## Mus musculus Naa50 (N-alpha-acetyltransferase 50) (entries 1 to 174 of 349)

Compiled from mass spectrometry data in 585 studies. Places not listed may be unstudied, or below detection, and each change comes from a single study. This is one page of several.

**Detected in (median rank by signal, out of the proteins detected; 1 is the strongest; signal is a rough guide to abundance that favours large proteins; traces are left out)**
mini-oocytes	no. 280 of 6000 (1 study)
KPK cells	no. 340 of 3700 (1 study)
pluripotent stem cells	no. 480 of 7000 (1 study)
small cell lung cancer cells	no. 440 of 5700 (1 study)
germinal vesicle oocytes	no. 420 of 3800 (2 studies, 290 to 540)
embryo head	no. 590 of 7400 (1 study)
hematopoietic progenitor cells	no. 610 of 6600 (1 study)
metaphase II oocytes	no. 310 of 1600 (1 study)
immortalized bone marrow-derived macrophages	no. 530 of 4400 (5 studies, 380 to 980)
CGR8 cells	no. 620 of 6000 (1 study)
late 2-cell embryo	no. 610 of 5200 (2 studies, 600 to 620)
blood progenitor cells	no. 790 of 8300 (1 study)
somites	no. 770 of 7500 (1 study)
late 1-cell embryo	no. 660 of 5200 (2 studies, 620 to 690)
anterior presomitic mesoderm	no. 800 of 7500 (1 study)
oocytes and preimplantation embryos	no. 470 of 2600 (1 study)
MII oocytes	no. 670 of 5200 (3 studies, 660 to 690)
posterior presomitic mesoderm	no. 830 of 7400 (1 study)
immortalized macrophages	no. 570 of 3400 (2 studies, 280 to 860)
E0771 cells	no. 750 of 6000 (1 study)
neuroblastoma tumor	no. 900 of 8200 (2 studies, 760 to 1000)
1-cell embryo	no. 450 of 2000 (2 studies, 290 to 600)
embryonic stem cells	no. 700 of 4900 (26 studies, middle half 490 to 850)
Pfa1 cells	no. 640 of 4100 (1 study)
RAW264.7 cells (Mus musculus with Streptococcus suis)	no. 540 of 2800 (1 study)
lung adenocarcinoma cells	no. 760 of 5500 (1 study)
BV-2 cells	no. 800 of 6000 (5 studies, 580 to 990)
B16-F10 cells	no. 900 of 7400 (1 study)
morula	no. 510 of 2400 (4 studies, 360 to 700)
GT1-7 cells	no. 660 of 3700 (1 study)
spermatocytes	no. 910 of 7000 (1 study)
2-cell embryo	no. 470 of 1800 (2 studies, 300 to 640)
tenocytes	no. 900 of 6200 (1 study)
LM3 cells	no. 870 of 5800 (1 study)
4-cell embryo	no. 480 of 1700 (4 studies, 300 to 670)
full-grown oocytes	no. 660 of 3200 (2 studies, 570 to 750)
N9 microglia	no. 930 of 6300 (1 study)
IMG microglial cells	no. 1000 of 7700 (2 studies, 760 to 1300)
KP-1 cells	no. 710 of 3600 (1 study)
8-cell embryo	no. 520 of 1900 (4 studies, 320 to 680)
lymph node T cells	no. 1000 of 7000 (1 study)
Th2 cells	no. 1000 of 7200 (2 studies, 920 to 1100)
blastocyst	no. 780 of 4200 (5 studies, 540 to 940)
reticulocytes	no. 540 of 2000 (1 study)
bone marrow inflammatory monocytes	no. 1000 of 6700 (1 study)
CD8+ T cells	no. 1000 of 6500 (15 studies, middle half 830 to 1800)
cancer-associated fibroblasts	no. 920 of 5500 (1 study)
neural progenitor cells	no. 850 of 4600 (2 studies, 670 to 1000)
head	no. 980 of 5800 (1 study)
cultured microglia	no. 1100 of 7000 (1 study)
paw skin	no. 1100 of 6900 (2 studies, 1000 to 1100)
oocytes	no. 590 of 2000 (7 studies, 160 to 940)
lens	no. 720 of 3100 (2 studies, 430 to 1000)
mIMCD-3 cells	no. 940 of 5100 (2 studies, 890 to 1000)
BMA3.1A7 cells	no. 990 of 5500 (1 study)
liver sinusoidal endothelial cells	no. 1100 of 6500 (1 study)
lung tumor-derived cells	no. 570 of 1800 (1 study)
embryonic fibroblasts	no. 980 of 5300 (24 studies, middle half 800 to 1400)
Ba/F3 cells	no. 950 of 4900 (3 studies, 930 to 1200)
CLU177 cells	no. 870 of 4100 (1 study)
pancreatic cancer organoids	no. 980 of 5100 (1 study)
neural stem cells	no. 880 of 4000 (3 studies, 600 to 1400)
alveolar macrophages	no. 880 of 4000 (1 study)
natural killer cells	no. 950 of 4600 (2 studies, 770 to 1100)
retinal progenitor cells	no. 970 of 4700 (1 study)
preCFU-E bone marrow progenitors	no. 950 of 4400 (1 study)
gastruloids	no. 1000 of 5000 (1 study)
J774A.1 cells	no. 1100 of 5900 (1 study)
peritoneal macrophages	no. 1200 of 6800 (1 study)
NSC-34 cells	no. 1200 of 6300 (1 study)
muscle satellite cells	no. 780 of 2700 (1 study)
iKras PDAC cells	no. 1100 of 5100 (1 study)
embryo	no. 1100 of 5400 (2 studies)
NIH-3T3 cells	no. 1000 of 4300 (9 studies, middle half 850 to 1500)
Hoxb8-derived macrophages	no. 1100 of 5100 (2 studies)
ML-1 cells	no. 1300 of 7000 (1 study)
cytotoxic T cells	no. 1200 of 6600 (5 studies, 900 to 1300)
T-cell blasts	no. 990 of 4100 (1 study)
spermatogonia	no. 1200 of 5900 (2 studies)
activated B cells	no. 1400 of 7800 (2 studies, 1300 to 1400)
leukemia stem cells	no. 1200 of 6100 (2 studies, 910 to 1500)
muscle-tendon junction	no. 910 of 3400 (1 study)
MPC3 cells	no. 790 of 2500 (1 study)
MutuDC cells	no. 1300 of 6400 (1 study)
C2C12 cells	no. 1200 of 6100 (2 studies, 960 to 1500)
γδT17 cells	no. 1300 of 6100 (1 study)
CD4+ T cells	no. 1300 of 6600 (8 studies, middle half 1100 to 1500)
kidney medullary cells	no. 1100 of 4200 (1 study)
Pfa1 embryonic fibroblasts	no. 720 of 1900 (1 study)
colon epithelial cells	no. 1400 of 6800 (3 studies, 840 to 2200)
colon (Mus musculus with Citrobacter rodentium)	no. 1100 of 4700 (1 study)
RIL-175 cells	no. 730 of 1900 (1 study)
preosteoclasts	no. 1300 of 5600 (1 study)
RAW264.7 cells	no. 1200 of 5300 (3 studies, 1000 to 1500)
Neuro-2a cells	no. 1200 of 5200 (4 studies, 720 to 1600)
Hoxb8 progenitor cells	no. 1200 of 4800 (1 study)
bone marrow pro/pre-B cells	no. 1100 of 4200 (1 study)
MEF cells	no. 1200 of 5100 (1 study)
mammary tumor cells	no. 920 of 2800 (2 studies, 670 to 1200)
fibroblasts	no. 1400 of 6400 (2 studies, 1300 to 1600)
embryonic cerebral cortex	no. 1400 of 6200 (2 studies, 1200 to 1600)
thymus	no. 1600 of 7800 (3 studies, 1200 to 1700)
cortical cultures	no. 1200 of 4200 (1 study)
osteoclasts	no. 1100 of 3400 (1 study)
pancreatic epithelial cells	no. 1400 of 5400 (1 study)
preMegE bone marrow progenitors	no. 1200 of 4200 (1 study)
LLC cells	no. 1400 of 5500 (1 study)
macrophages	no. 1400 of 5500 (2 studies, 790 to 2000)
neocortex	no. 1400 of 5100 (1 study)
spinal cord neural stem cells	no. 1400 of 5400 (1 study)
activated splenocytes	no. 1400 of 5000 (1 study)
peripheral nerve	no. 1100 of 2900 (1 study)
AML12 cells	no. 1300 of 4100 (3 studies, 1300 to 1600)
spinal cord macrophages	no. 1800 of 8400 (1 study)
bone marrow monocytes	no. 1300 of 4100 (1 study)
Hoxb8-FL cells	no. 1000 of 2600 (1 study)
bone marrow	no. 1600 of 6200 (3 studies, 1400 to 1700)
cortical cultures (Mus musculus with Human alphaherpesvirus 1)	no. 1300 of 4100 (1 study)
T cells	no. 1600 of 6100 (3 studies, 870 to 1700)
C2C12 myoblasts	no. 860 of 1700 (1 study)
Hepa 1-6 cells	no. 1600 of 6100 (2 studies, 990 to 2300)
TtT/GF cells	no. 920 of 2000 (1 study)
pericytes	no. 1500 of 5000 (1 study)
pre-B cells	no. 1200 of 3000 (2 studies, 1100 to 1200)
pancreatic cancer cells	no. 1800 of 7100 (1 study)
forebrain excitatory neurons	no. 1500 of 4700 (1 study)
lens fiber cells	no. 1000 of 2300 (1 study)
olfactory bulb	no. 1500 of 5200 (2 studies, 800 to 2300)
primary myoblasts	no. 1500 of 5000 (2 studies, 920 to 2100)
spleen	no. 1800 of 7000 (10 studies, middle half 1700 to 2100)
CT26 cells	no. 1000 of 2100 (1 study)
dorsal root ganglion	no. 1900 of 7900 (3 studies, 1200 to 2300)
B16 cells	no. 1600 of 5600 (1 study)
splenic red pulp macrophages	no. 1800 of 6400 (1 study)
activated T cells	no. 1100 of 2300 (1 study)
visceral adipose tissue	no. 2100 of 8700 (1 study)
Paneth cells	no. 1500 of 4600 (1 study)
cardiac endothelial cells	no. 1100 of 2100 (1 study)
spleen T cells	no. 1300 of 3300 (1 study)
ovary	no. 1900 of 6900 (2 studies, 1600 to 2300)
bone marrow-derived macrophages (Mus musculus with Mycobacterium avium)	no. 1100 of 2100 (1 study)
lung fibroblasts	no. 2000 of 7100 (1 study)
bone marrow-derived macrophages	no. 1600 of 4300 (12 studies, middle half 1100 to 1900)
Paneth cells (Mus musculus with Salmonella enterica)	no. 1600 of 4600 (1 study)
cortex	no. 1900 of 6700 (1 study)
cortical projection neurons	no. 910 of 1400 (1 study)
lung neutrophils	no. 1600 of 4200 (1 study)
monocytic MDSCs	no. 1000 of 1900 (1 study)
cardiac outflow tract	no. 1900 of 6200 (1 study)
AML cells	no. 1800 of 5600 (1 study)
marginal zone B cells	no. 1700 of 4900 (1 study)
splenic marginal zone B cells	no. 1700 of 4900 (1 study)
inhibitory forebrain neurons	no. 1500 of 3800 (1 study)
cortical neurons	no. 1900 of 5800 (6 studies, 1500 to 2600)
astrocytes	no. 2100 of 6800 (2 studies, 1600 to 2500)
midbrain	no. 1800 of 5100 (1 study)
lung tumor	no. 1800 of 5000 (2 studies, 1500 to 2100)
muscle stem cells	no. 1900 of 5900 (2 studies, 1400 to 2500)
MIN6 cells	no. 2300 of 8300 (1 study)
cortical astrocytes	no. 2000 of 6500 (1 study)
small intestine	no. 2000 of 6000 (2 studies, 1700 to 2200)
pancreatic islets	no. 2200 of 7200 (4 studies, 1800 to 2300)
subcutaneous adipose tissue	no. 2400 of 8700 (1 study)
skeletal muscle	no. 1600 of 3700 (10 studies, middle half 1100 to 1800)
cortical neurons (Mus musculus with West Nile virus)	no. 1800 of 4800 (1 study)
large intestine	no. 2200 of 7300 (1 study)
diaphragm	no. 2100 of 6100 (1 study)
Th17 cells	no. 1800 of 4600 (2 studies, 1400 to 2100)
tail tendon	no. 1300 of 2300 (1 study)
primary neurons	no. 2600 of 9200 (1 study)
gastrocnemius muscle	no. 1600 of 3800 (4 studies, 1100 to 1700)
abscess interface (Mus musculus with Staphylococcus aureus)	no. 1300 of 2200 (1 study)
Y1 cells	no. 1600 of 3400 (1 study)
gonadal white adipocytes	no. 2400 of 7600 (1 study)